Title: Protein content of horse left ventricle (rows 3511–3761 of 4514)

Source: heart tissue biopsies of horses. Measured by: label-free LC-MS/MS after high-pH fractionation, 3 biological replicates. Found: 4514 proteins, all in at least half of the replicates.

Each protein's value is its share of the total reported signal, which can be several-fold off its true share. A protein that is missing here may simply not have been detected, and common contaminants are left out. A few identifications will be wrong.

3511. PSME3 – Uncharacterized protein [ENSECAP00000010604] | 5.4 ppm
3512. MTSS1L – metastasis suppressor 1-like [ENSECAP00000000157] | 5.4 ppm
3513. SMU1 – smu-1 suppressor of mec-8 and unc-52 homolog (C. elegans) [ENSECAP00000018827] | 5.4 ppm
3514. TMEM245 – transmembrane protein 245 [ENSECAP00000006292] | 5.4 ppm
3515. CDK16 – cyclin-dependent kinase 16 [ENSECAP00000016856] | 5.4 ppm
3516. MTMR1 – myotubularin related protein 1 [ENSECAP00000006066] | 5.4 ppm
3517. TM7SF2 – transmembrane 7 superfamily member 2 [ENSECAP00000018993] | 5.4 ppm, found in 2 of 3
3518. TAOK2 – TAO kinase 2 [ENSECAP00000018959] | 5.4 ppm
3519. PTBP2 – polypyrimidine tract binding protein 2 [ENSECAP00000013599] | 5.3 ppm
3520. CCDC50 – coiled-coil domain containing 50 [ENSECAP00000012569] | 5.3 ppm
3521. AACS – acetoacetyl-CoA synthetase [ENSECAP00000013431] | 5.3 ppm
3522. SERPINA5 – serpin peptidase inhibitor, clade A (alpha-1 antiproteinase, antitrypsin), member 5 [ENSECAP00000022352] | 5.3 ppm
3523. PTPN1 – protein tyrosine phosphatase, non-receptor type 1 [ENSECAP00000017387] | 5.3 ppm
3524. NAA35 – N(alpha)-acetyltransferase 35, NatC auxiliary subunit [ENSECAP00000019393] | 5.3 ppm
3525. SHOC2 – soc-2 suppressor of clear homolog (C. elegans) [ENSECAP00000010435] | 5.3 ppm
3526. DHX29 – DEAH (Asp-Glu-Ala-His) box polypeptide 29 [ENSECAP00000021920] | 5.3 ppm
3527. COMMD10 – COMM domain containing 10 [ENSECAP00000006434] | 5.3 ppm
3528. FBXO3 – F-box protein 3 [ENSECAP00000013904] | 5.3 ppm
3529. ATL1 – atlastin GTPase 1 [ENSECAP00000006830] | 5.3 ppm, found in 2 of 3
3530. TRAPPC3 – trafficking protein particle complex 3 [ENSECAP00000010296] | 5.3 ppm
3531. APLP2 – amyloid beta (A4) precursor-like protein 2 [ENSECAP00000019671] | 5.3 ppm
3532. DNM3 – dynamin 3 [ENSECAP00000022941] | 5.3 ppm
3533. MMS19 – MMS19 nucleotide excision repair homolog (S. cerevisiae) [ENSECAP00000007890] | 5.2 ppm
3534. L1CAM – L1 cell adhesion molecule [ENSECAP00000004935] | 5.2 ppm
3535. CWF19L1 – CWF19-like 1, cell cycle control (S. pombe) [ENSECAP00000014200] | 5.2 ppm
3536. ENY2 – enhancer of yellow 2 homolog (Drosophila) [ENSECAP00000021008] | 5.2 ppm
3537. PGGT1B – protein geranylgeranyltransferase type I, beta subunit [ENSECAP00000013952] | 5.2 ppm
3538. OTUD7B – OTU deubiquitinase 7B [ENSECAP00000017121] | 5.2 ppm
3539. PODXL – podocalyxin-like [ENSECAP00000009343] | 5.2 ppm
3540. ST3GAL6 – ST3 beta-galactoside alpha-2,3-sialyltransferase 6 [ENSECAP00000008538] | 5.2 ppm
3541. TOR1AIP2 – torsin A interacting protein 2 [ENSECAP00000020987] | 5.2 ppm
3542. RUSC1 – farnesyl diphosphate synthase [ENSECAP00000020976] | 5.2 ppm
3543. DHX30 – DEAH (Asp-Glu-Ala-His) box helicase 30 [ENSECAP00000013702] | 5.2 ppm
3544. PRKCA – protein kinase C, alpha [ENSECAP00000006055] | 5.2 ppm
3545. RPE – Uncharacterized protein [ENSECAP00000000009] | 5.2 ppm
3546. OTUD4 – OTU deubiquitinase 4 [ENSECAP00000020939] | 5.2 ppm
3547. GTF2I – general transcription factor IIi [ENSECAP00000018585] | 5.2 ppm
3548. STIM1 – stromal interaction molecule 1 [ENSECAP00000020522] | 5.2 ppm
3549. PLOD3 – procollagen-lysine, 2-oxoglutarate 5-dioxygenase 3 [ENSECAP00000019966] | 5.1 ppm
3550. NUP35 – Nucleoporin NUP53 [ENSECAP00000003444] | 5.1 ppm
3551. GOSR1 – Golgi SNAP receptor complex member 1 [ENSECAP00000019164] | 5.1 ppm
3552. SART1 – squamous cell carcinoma antigen recognized by T cells [ENSECAP00000021196] | 5.1 ppm
3553. TMOD3 – tropomodulin 3 (ubiquitous) [ENSECAP00000018986] | 5.1 ppm
3554. PCIF1 – PDX1 C-terminal inhibiting factor 1 [ENSECAP00000016699] | 5.1 ppm, found in 2 of 3
3555. NCKIPSD – NCK interacting protein with SH3 domain [ENSECAP00000010004] | 5.1 ppm, found in 2 of 3
3556. ENSECAG00000011652 – Uncharacterized protein [ENSECAP00000009457] | 5.1 ppm
3557. NXN – nucleoredoxin [ENSECAP00000021413] | 5.1 ppm
3558. GUCY1B3 – guanylate cyclase 1, soluble, beta 3 [ENSECAP00000018758] | 5.1 ppm
3559. RAD50 – RAD50 homolog (S. cerevisiae) [ENSECAP00000009204] | 5.1 ppm
3560. DOCK7 – Uncharacterized protein [ENSECAP00000007145] | 5.1 ppm
3561. PNN – pinin, desmosome associated protein [ENSECAP00000009909] | 5.1 ppm
3562. SNX27 – sorting nexin family member 27 [ENSECAP00000001213] | 5.1 ppm, found in 2 of 3
3563. PIGK – GPI-anchor transamidase-like protein [ENSECAP00000012289] | 5 ppm
3564. POLR2A – polymerase (RNA) II (DNA directed) polypeptide A, 220kDa [ENSECAP00000016572] | 5 ppm
3565. SPTBN2 – spectrin, beta, non-erythrocytic 2 [ENSECAP00000021447] | 5 ppm, found in 2 of 3
3566. TOMM7 – translocase of outer mitochondrial membrane 7 homolog (yeast) [ENSECAP00000019193] | 5 ppm
3567. PDGFRA – platelet-derived growth factor receptor, alpha polypeptide [ENSECAP00000016771] | 5 ppm, found in 2 of 3
3568. ASAP1 – ArfGAP with SH3 domain, ankyrin repeat and PH domain 1 [ENSECAP00000014271] | 5 ppm, found in 2 of 3
3569. GGCX – gamma-glutamyl carboxylase [ENSECAP00000008762] | 5 ppm
3570. POLR2C – polymerase (RNA) II (DNA directed) polypeptide C, 33kDa [ENSECAP00000013423] | 5 ppm
3571. ENSECAG00000008955 – Peptidyl-prolyl cis-trans isomerase E [ENSECAP00000007153] | 5 ppm
3572. COPZ2 – coatomer protein complex, subunit zeta 2 [ENSECAP00000022005] | 5 ppm
3573. PAOX – polyamine oxidase (exo-N4-amino) [ENSECAP00000000093] | 5 ppm
3574. TOMM40L – translocase of outer mitochondrial membrane 40 homolog (yeast)-like [ENSECAP00000008473] | 5 ppm, found in 2 of 3
3575. TXLNA – taxilin alpha [ENSECAP00000016904] | 4.9 ppm
3576. PNPLA2 – patatin-like phospholipase domain containing 2 [ENSECAP00000010153] | 4.9 ppm
3577. WDYHV1 – WDYHV motif containing 1 [ENSECAP00000009158] | 4.9 ppm
3578. KALRN – kalirin, RhoGEF kinase [ENSECAP00000022956] | 4.9 ppm
3579. TRAPPC2L – trafficking protein particle complex 2-like [ENSECAP00000017179] | 4.9 ppm
3580. XPO4 – exportin 4 [ENSECAP00000016960] | 4.9 ppm
3581. HNRNPLL – heterogeneous nuclear ribonucleoprotein L-like [ENSECAP00000016123] | 4.9 ppm
3582. FKBP11 – FK506 binding protein 11, 19 kDa [ENSECAP00000004847] | 4.9 ppm
3583. SAMD4A – sterile alpha motif domain containing 4A [ENSECAP00000008723] | 4.9 ppm
3584. PDLIM7 – PDZ and LIM domain 7 (enigma) [ENSECAP00000020085] | 4.9 ppm, found in 2 of 3
3585. SDHAF1 – succinate dehydrogenase complex assembly factor 1 [ENSECAP00000000088] | 4.9 ppm
3586. SF3B4 – splicing factor 3b, subunit 4, 49kDa [ENSECAP00000022284] | 4.9 ppm
3587. CIAO1 – cytosolic iron-sulfur assembly component 1 [ENSECAP00000012166] | 4.9 ppm
3588. COX14 – cytochrome c oxidase assembly homolog 14 (S. cerevisiae) [ENSECAP00000005946] | 4.9 ppm
3589. CAPN5 – calpain 5 [ENSECAP00000013272] | 4.8 ppm
3590. SGPL1 – sphingosine-1-phosphate lyase 1 [ENSECAP00000014666] | 4.8 ppm
3591. NDRG3 – NDRG family member 3 [ENSECAP00000014462] | 4.8 ppm
3592. GAP43 – growth associated protein 43 [ENSECAP00000012901] | 4.8 ppm
3593. SDHAF3 – ACN9 homolog (S. cerevisiae) [ENSECAP00000000254] | 4.8 ppm
3594. KIF13A – kinesin family member 13A [ENSECAP00000002833] | 4.8 ppm
3595. TBC1D1 – TBC1 (tre-2/USP6, BUB2, cdc16) domain family, member 1 [ENSECAP00000019924] | 4.8 ppm
3596. NFIA – nuclear factor I/A [ENSECAP00000013151] | 4.8 ppm
3597. USP19 – ubiquitin specific peptidase 19 [ENSECAP00000014363] | 4.8 ppm
3598. SRPK3 – SRSF protein kinase 3 [ENSECAP00000012732] | 4.8 ppm
3599. CD82 – CD82 molecule [ENSECAP00000017893] | 4.8 ppm
3600. CBFB – core-binding factor, beta subunit [ENSECAP00000012573] | 4.8 ppm
3601. ENSECAG00000016754 – Uncharacterized protein [ENSECAP00000014400] | 4.8 ppm
3602. NBEA – neurobeachin [ENSECAP00000007489] | 4.8 ppm
3603. NARS2 – asparaginyl-tRNA synthetase 2, mitochondrial (putative) [ENSECAP00000015406] | 4.8 ppm
3604. PTPN12 – protein tyrosine phosphatase, non-receptor type 12 [ENSECAP00000006959] | 4.8 ppm
3605. PHF5A – PHD finger-like domain-containing protein 5-like protein [ENSECAP00000020637] | 4.8 ppm
3606. BLOC1S4 – biogenesis of lysosomal organelles complex-1, subunit 4, cappuccino [ENSECAP00000002651] | 4.8 ppm
3607. LTBP2 – latent transforming growth factor beta binding protein 2 [ENSECAP00000016809] | 4.8 ppm
3608. GPRC5B – G protein-coupled receptor, class C, group 5, member B [ENSECAP00000019959] | 4.8 ppm
3609. SRRM1 – serine/arginine repetitive matrix 1 [ENSECAP00000022800] | 4.7 ppm
3610. TOP1 – topoisomerase (DNA) I [ENSECAP00000001363] | 4.7 ppm
3611. PAIP1 – poly(A) binding protein interacting protein 1 [ENSECAP00000013007] | 4.7 ppm
3612. ANO6 – anoctamin 6 [ENSECAP00000010736] | 4.7 ppm
3613. GON7 – chromosome 14 open reading frame 142 [ENSECAP00000000264] | 4.7 ppm
3614. VAMP7 – vesicle-associated membrane protein 7 [ENSECAP00000011898] | 4.7 ppm
3615. HAGHL – hydroxyacylglutathione hydrolase-like [ENSECAP00000005136] | 4.7 ppm
3616. PDE4D – phosphodiesterase 4D, cAMP-specific [ENSECAP00000011866] | 4.7 ppm
3617. WASHC5 [ENSECAP00000022044] | 4.7 ppm
3618. FUBP3 – far upstream element (FUSE) binding protein 3 [ENSECAP00000009728] | 4.7 ppm
3619. GATD1 – Parkinson disease 7 domain containing 1 [ENSECAP00000009576] | 4.7 ppm
3620. ENDOG – endonuclease G [ENSECAP00000007721] | 4.7 ppm
3621. FKBP1B – FK506 binding protein 1B, 12.6 kDa [ENSECAP00000013307] | 4.7 ppm
3622. CCZ1 – Uncharacterized protein [ENSECAP00000009575] | 4.7 ppm
3623. CRYM – crystallin, mu [ENSECAP00000011335] | 4.7 ppm
3624. STRIP1 – striatin interacting protein 1 [ENSECAP00000022501] | 4.7 ppm
3625. DNAJB2 – DnaJ (Hsp40) homolog, subfamily B, member 2 [ENSECAP00000019583] | 4.7 ppm
3626. PKN2 – protein kinase N2 [ENSECAP00000022534] | 4.7 ppm
3627. CUL4B – cullin 4B [ENSECAP00000021423] | 4.7 ppm
3628. LMBRD1 – LMBR1 domain containing 1 [ENSECAP00000016366] | 4.7 ppm
3629. RNMT – RNA (guanine-7-) methyltransferase [ENSECAP00000016280] | 4.6 ppm
3630. TBC1D13 – TBC1 domain family, member 13 [ENSECAP00000005935] | 4.6 ppm, found in 2 of 3
3631. SSSCA1 – Sjogren syndrome/scleroderma autoantigen 1 [ENSECAP00000008184] | 4.6 ppm
3632. LTBP1 – latent transforming growth factor beta binding protein 1 [ENSECAP00000018025] | 4.6 ppm
3633. RMDN1 – regulator of microtubule dynamics 1 [ENSECAP00000002818] | 4.6 ppm
3634. ATG16L1 – autophagy related 16-like 1 (S. cerevisiae) [ENSECAP00000014070] | 4.6 ppm
3635. CLNS1A – chloride channel, nucleotide-sensitive, 1A [ENSECAP00000012830] | 4.6 ppm
3636. STON1 – Equus caballus general transcription factor IIA, 1-like (GTF2A1L), mRNA. [ENSECAP00000010603] | 4.6 ppm
3637. BCAS2 – breast carcinoma amplified sequence 2 [ENSECAP00000018445] | 4.6 ppm
3638. CETN2 – centrin, EF-hand protein, 2 [ENSECAP00000000548] | 4.6 ppm, found in 2 of 3
3639. P4HA1 – prolyl 4-hydroxylase, alpha polypeptide I [ENSECAP00000010938] | 4.6 ppm
3640. USP24 – ubiquitin specific peptidase 24 [ENSECAP00000011189] | 4.5 ppm
3641. RANGRF – RAN guanine nucleotide release factor [ENSECAP00000012960] | 4.5 ppm
3642. CRYZL1 – crystallin, zeta (quinone reductase)-like 1 [ENSECAP00000008911] | 4.5 ppm
3643. MTSS1 – metastasis suppressor 1 [ENSECAP00000019199] | 4.5 ppm
3644. DPT – dermatopontin [ENSECAP00000013664] | 4.5 ppm
3645. PCM1 – pericentriolar material 1 [ENSECAP00000009971] | 4.5 ppm
3646. SCAPER – S-phase cyclin A-associated protein in the ER [ENSECAP00000022871] | 4.5 ppm
3647. RIPOR1 – family with sequence similarity 65, member A [ENSECAP00000016472] | 4.5 ppm
3648. ENSECAG00000021220 – Uncharacterized protein [ENSECAP00000018982] | 4.5 ppm
3649. RARS2 – arginyl-tRNA synthetase 2, mitochondrial [ENSECAP00000009786] | 4.5 ppm
3650. SRSF10 – serine/arginine-rich splicing factor 10 [ENSECAP00000021188] | 4.5 ppm
3651. SPECC1 – sperm antigen with calponin homology and coiled-coil domains 1 [ENSECAP00000022823] | 4.5 ppm
3652. GAMT – guanidinoacetate N-methyltransferase [ENSECAP00000007589] | 4.5 ppm
3653. STX17 – syntaxin 17 [ENSECAP00000012871] | 4.5 ppm
3654. GKAP1 – G kinase anchoring protein 1 [ENSECAP00000009501] | 4.5 ppm
3655. IRGQ – immunity-related GTPase family, Q [ENSECAP00000010957] | 4.5 ppm
3656. C9orf64 – chromosome 9 open reading frame 64 [ENSECAP00000022637] | 4.5 ppm
3657. C2CD2 – C2 calcium-dependent domain containing 2 [ENSECAP00000004915] | 4.5 ppm
3658. AP2S1 – adaptor-related protein complex 2, sigma 1 subunit [ENSECAP00000013950] | 4.5 ppm
3659. ENSECAG00000002652 – Uncharacterized protein [ENSECAP00000001879] | 4.5 ppm
3660. RDH11 – retinol dehydrogenase 11 (all-trans/9-cis/11-cis) [ENSECAP00000018220] | 4.5 ppm, found in 2 of 3
3661. ALKBH7 – alkB, alkylation repair homolog 7 (E. coli) [ENSECAP00000021055] | 4.5 ppm
3662. PI4KA – phosphatidylinositol 4-kinase, catalytic, alpha [ENSECAP00000021382] | 4.5 ppm
3663. MPP5 – membrane protein, palmitoylated 5 (MAGUK p55 subfamily member 5) [ENSECAP00000000458] | 4.5 ppm
3664. ENSECAG00000024045 – Uncharacterized protein [ENSECAP00000021477] | 4.5 ppm
3665. TRMT2B – tRNA methyltransferase 2 homolog B (S. cerevisiae) [ENSECAP00000019217] | 4.5 ppm
3666. TRDN – triadin [ENSECAP00000006607] | 4.4 ppm, found in 2 of 3
3667. NSUN2 – NOP2/Sun RNA methyltransferase family, member 2 [ENSECAP00000014239] | 4.4 ppm
3668. OCRL – oculocerebrorenal syndrome of Lowe [ENSECAP00000009334] | 4.4 ppm
3669. APOD – apolipoprotein D [ENSECAP00000019509] | 4.4 ppm
3670. STX2 – syntaxin 2 [ENSECAP00000012542] | 4.4 ppm
3671. TFEB – transcription factor EB [ENSECAP00000017351] | 4.4 ppm
3672. WASHC1 – Uncharacterized protein [ENSECAP00000017012] | 4.4 ppm
3673. PROS1 – protein S (alpha) [ENSECAP00000014541] | 4.4 ppm
3674. UFSP2 – UFM1-specific peptidase 2 [ENSECAP00000007530] | 4.4 ppm
3675. HMGN2 – high mobility group nucleosomal binding domain 2 [ENSECAP00000021079] | 4.4 ppm, found in 2 of 3
3676. C2orf76 – chromosome 2 open reading frame 76 [ENSECAP00000001430] | 4.4 ppm
3677. ENSECAG00000023393 – Uncharacterized protein [ENSECAP00000020882] | 4.4 ppm
3678. ITCH – itchy E3 ubiquitin protein ligase [ENSECAP00000014414] | 4.4 ppm
3679. ABCD1 – ATP-binding cassette, sub-family D (ALD), member 1 [ENSECAP00000020457] | 4.4 ppm
3680. MXRA7 – matrix-remodelling associated 7 [ENSECAP00000008059] | 4.4 ppm
3681. GOLM1 – golgi membrane protein 1 [ENSECAP00000011818] | 4.4 ppm, found in 2 of 3
3682. SMCHD1 – Uncharacterized protein [ENSECAP00000012422] | 4.4 ppm
3683. SEC11A – SEC11 homolog A (S. cerevisiae) [ENSECAP00000018706] | 4.4 ppm
3684. LARP4B – La ribonucleoprotein domain family, member 4B [ENSECAP00000021539] | 4.3 ppm
3685. NFIX – nuclear factor I/X (CCAAT-binding transcription factor) [ENSECAP00000017460] | 4.3 ppm
3686. SERAC1 – serine active site containing 1 [ENSECAP00000011066] | 4.3 ppm
3687. PRKAB1 – protein kinase, AMP-activated, beta 1 non-catalytic subunit [ENSECAP00000009928] | 4.3 ppm
3688. CTSF – cathepsin F [ENSECAP00000019741] | 4.3 ppm, found in 2 of 3
3689. BCHE – Equus caballus butyrylcholinesterase (BCHE), mRNA. [ENSECAP00000000166] | 4.3 ppm, found in 2 of 3
3690. ADCK5 – aarF domain containing kinase 5 [ENSECAP00000016422] | 4.3 ppm, found in 2 of 3
3691. ENTPD2 – ectonucleoside triphosphate diphosphohydrolase 2 [ENSECAP00000014695] | 4.3 ppm, found in 2 of 3
3692. TM9SF3 – transmembrane 9 superfamily member 3 [ENSECAP00000011776] | 4.3 ppm
3693. CYP7B1 – cytochrome P450, family 7, subfamily B, polypeptide 1 [ENSECAP00000005665] | 4.3 ppm
3694. ENSECAG00000004069 – Uncharacterized protein [ENSECAP00000002728] | 4.3 ppm
3695. ARMCX2 – armadillo repeat containing, X-linked 2 [ENSECAP00000021598] | 4.3 ppm
3696. DIS3L2 – DIS3 like 3-5 exoribonuclease 2 [ENSECAP00000020990] | 4.3 ppm
3697. EEF2K – eukaryotic elongation factor-2 kinase [ENSECAP00000020572] | 4.3 ppm
3698. TK2 – thymidine kinase 2, mitochondrial [ENSECAP00000005439] | 4.3 ppm
3699. BORCS6 – chromosome 17 open reading frame 59 [ENSECAP00000002111] | 4.3 ppm
3700. ERGIC3 – ERGIC and golgi 3 [ENSECAP00000010464] | 4.2 ppm
3701. POMGNT2 – protein O-linked mannose N-acetylglucosaminyltransferase 2 (beta 1,4-) [ENSECAP00000002248] | 4.2 ppm
3702. LRRC39 – leucine rich repeat containing 39 [ENSECAP00000019257] | 4.2 ppm
3703. CEBPZOS – CEBPZ opposite strand [ENSECAP00000022981] | 4.2 ppm
3704. SIN3A – SIN3 transcription regulator family member A [ENSECAP00000022186] | 4.2 ppm
3705. PPP2R5C – protein phosphatase 2, regulatory subunit B, gamma [ENSECAP00000017166] | 4.2 ppm
3706. FMNL3 – formin-like 3 [ENSECAP00000005101] | 4.2 ppm
3707. CPQ – carboxypeptidase Q [ENSECAP00000006857] | 4.2 ppm
3708. SLC41A3 – solute carrier family 41, member 3 [ENSECAP00000018451] | 4.2 ppm
3709. SEPHS2 – Equus caballus selenophosphate synthetase 2 (SEPHS2), mRNA. [ENSECAP00000002259] | 4.2 ppm
3710. KCNJ8 – potassium inwardly-rectifying channel, subfamily J, member 8 [ENSECAP00000014532] | 4.2 ppm, found in 2 of 3
3711. NUP133 – nucleoporin 133kDa [ENSECAP00000018674] | 4.1 ppm
3712. RAE1 – ribonucleic acid export 1 [ENSECAP00000013857] | 4.1 ppm
3713. FOLH1 – folate hydrolase (prostate-specific membrane antigen) 1 [ENSECAP00000020544] | 4.1 ppm
3714. PRAF2 – PRA1 domain family, member 2 [ENSECAP00000000201] | 4.1 ppm, found in 2 of 3
3715. CLMN – calmin (calponin-like, transmembrane) [ENSECAP00000009306] | 4.1 ppm
3716. PPP1R13B – protein phosphatase 1, regulatory subunit 13B [ENSECAP00000015359] | 4.1 ppm
3717. PPAP2B – phosphatidic acid phosphatase type 2B [ENSECAP00000019952] | 4.1 ppm
3718. ATP7A – Uncharacterized protein [ENSECAP00000015148] | 4.1 ppm
3719. CAPN7 – calpain 7 [ENSECAP00000004416] | 4.1 ppm
3720. RBP1 – retinol binding protein 1, cellular [ENSECAP00000017928] | 4.1 ppm
3721. ZFAND2B – zinc finger, AN1-type domain 2B [ENSECAP00000012694] | 4.1 ppm
3722. DPYD – dihydropyrimidine dehydrogenase [ENSECAP00000009226] | 4.1 ppm
3723. COMMD4 – COMM domain containing 4 [ENSECAP00000012524] | 4.1 ppm, found in 2 of 3
3724. RBMS2 – RNA binding motif, single stranded interacting protein 2 [ENSECAP00000011819] | 4.1 ppm
3725. MRS2 – MRS2 magnesium transporter [ENSECAP00000010959] | 4.1 ppm
3726. ARMC6 – armadillo repeat containing 6 [ENSECAP00000004700] | 4.1 ppm, found in 2 of 3
3727. SDC2 – syndecan 2 [ENSECAP00000006433] | 4.1 ppm
3728. HIP1R – huntingtin interacting protein 1 related [ENSECAP00000007772] | 4 ppm
3729. CDC42EP1 – CDC42 effector protein (Rho GTPase binding) 1 [ENSECAP00000005157] | 4 ppm
3730. OXLD1 – oxidoreductase-like domain containing 1 [ENSECAP00000009513] | 4 ppm
3731. ENSECAG00000004993 – Uncharacterized protein [ENSECAP00000003466] | 4 ppm
3732. RABEP2 – rabaptin, RAB GTPase binding effector protein 2 [ENSECAP00000017823] | 4 ppm
3733. ATP2C1 – ATPase, Ca++ transporting, type 2C, member 1 [ENSECAP00000021695] | 4 ppm
3734. PSME4 – proteasome (prosome, macropain) activator subunit 4 [ENSECAP00000011493] | 4 ppm
3735. PDPK1 – 3-phosphoinositide dependent protein kinase 1 [ENSECAP00000001463] | 4 ppm
3736. PTPN6 – protein tyrosine phosphatase, non-receptor type 6 [ENSECAP00000001095] | 4 ppm
3737. SRSF5 – serine/arginine-rich splicing factor 5 [ENSECAP00000022931] | 4 ppm
3738. ENSECAG00000014887 – Uncharacterized protein [ENSECAP00000012637] | 4 ppm
3739. ENSECAG00000010563 – biogenesis of lysosomal organelles complex-1, subunit 5, muted [ENSECAP00000008495] | 4 ppm
3740. RGMB – repulsive guidance molecule family member b [ENSECAP00000015933] | 4 ppm
3741. PPFIBP2 – PTPRF interacting protein, binding protein 2 (liprin beta 2) [ENSECAP00000010998] | 4 ppm
3742. BTD – biotinidase [ENSECAP00000002734] | 4 ppm
3743. PCDH1 – protocadherin 1 [ENSECAP00000012851] | 4 ppm
3744. PLXNA1 – plexin A1 [ENSECAP00000000016] | 4 ppm
3745. MAP7D3 – MAP7 domain containing 3 [ENSECAP00000000499] | 4 ppm
3746. RARRES2 – retinoic acid receptor responder (tazarotene induced) 2 [ENSECAP00000012454] | 3.9 ppm, found in 2 of 3
3747. ACOT7 – acyl-CoA thioesterase 7 [ENSECAP00000021085] | 3.9 ppm
3748. MTA1 – metastasis associated 1 [ENSECAP00000007626] | 3.9 ppm
3749. PNPLA6 – patatin-like phospholipase domain containing 6 [ENSECAP00000011201] | 3.9 ppm
3750. STAT5B – signal transducer and activator of transcription 5B [ENSECAP00000006714] | 3.9 ppm, found in 2 of 3
3751. CPT1A – Equus caballus carnitine palmitoyltransferase 1A (liver) (CPT1A), mRNA. [ENSECAP00000015118] | 3.9 ppm, found in 2 of 3
3752. LIN7B – lin-7 homolog B (C. elegans) [ENSECAP00000017635] | 3.9 ppm, found in 2 of 3
3753. RAPGEF1 – Rap guanine nucleotide exchange factor (GEF) 1 [ENSECAP00000017059] | 3.9 ppm
3754. NUP98 – nucleoporin 98kDa [ENSECAP00000013468] | 3.9 ppm
3755. ADAM17 – ADAM metallopeptidase domain 17 [ENSECAP00000005333] | 3.9 ppm
3756. USP13 – ubiquitin specific peptidase 13 (isopeptidase T-3) [ENSECAP00000004375] | 3.9 ppm
3757. BRCC3 – BRCA1/BRCA2-containing complex, subunit 3 [ENSECAP00000019055] | 3.9 ppm, found in 2 of 3
3758. RAB3GAP2 – RAB3 GTPase activating protein subunit 2 (non-catalytic) [ENSECAP00000015906] | 3.9 ppm
3759. EEF1AKMT1 – N-6 adenine-specific DNA methyltransferase 2 (putative) [ENSECAP00000015855] | 3.9 ppm, found in 2 of 3
3760. ZZEF1 – zinc finger, ZZ-type with EF-hand domain 1 [ENSECAP00000015664] | 3.9 ppm
3761. FCHSD2 – FCH and double SH3 domains 2 [ENSECAP00000009144] | 3.9 ppm